**Saccharomyces cerevisiae USO1 (Intracellular protein transport protein USO1)**

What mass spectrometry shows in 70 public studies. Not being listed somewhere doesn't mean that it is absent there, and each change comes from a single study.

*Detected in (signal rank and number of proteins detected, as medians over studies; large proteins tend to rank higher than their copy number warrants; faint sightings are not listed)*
* cultured cells [no. 1000 of 3300 (65 studies, middle half 770 to 1500)]
* colonies [no. 1300 of 2500 (1 study)]
* meiotic cells [no. 1500 of 2600 (1 study)]

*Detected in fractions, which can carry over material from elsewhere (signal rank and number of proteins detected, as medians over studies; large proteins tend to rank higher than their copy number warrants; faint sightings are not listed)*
* cultured cells, crude membranes [no. 100 of 3500 (1 study)]
* cultured cells, carbonate-washed membranes [no. 110 of 2900 (1 study)]
* cultured cells, ER membranes, Rtn1 immunoisolation [no. 230 of 2300 (1 study)]
* cultured cells, ER membranes, Elo3 immunoisolation [no. 260 of 2100 (1 study)]
* cultured cells, cytosol [no. 360 of 2600 (1 study)]
* cultured cells, insoluble fraction [no. 610 of 3300 (1 study)]
* cultured cells, chromatin [no. 800 of 4600 (1 study)]

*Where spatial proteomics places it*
* golgi apparatus [yeast cells]
* Golgi apparatus [yeast cells]

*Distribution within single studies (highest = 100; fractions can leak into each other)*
* fractions of cultured cells: cytosol 100, 1,000 g pellet 29, 24,000 g pellet 24, 3,000 g pellet 17, down to 78,000 g pellet 1

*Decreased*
* 42 °C for 60 min vs 25 °C, Hsf1-depleted Msn2/4-deleted cells [Saccharomyces cerevisiae cells]: 2.4× (n=3)

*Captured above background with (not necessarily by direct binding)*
* GFP-Sgt1 pull-down vs GFP alone, at 30 °C [anti-GFP pull-downs from Saccharomyces cerevisiae cells expressing GFP or GFP-Sgt1]: 2.3× (n=4)

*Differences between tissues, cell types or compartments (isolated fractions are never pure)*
* Elo3-isolated ER membranes vs whole cell lysate [Saccharomyces cerevisiae cells expressing Elo3 bait grown in SCD complete medium]: 1.8× higher (n=3)
* Rtn1-isolated ER membranes vs whole cell lysate [Saccharomyces cerevisiae cells expressing Rtn1 bait grown in SCD complete medium]: 1.8× higher (n=3)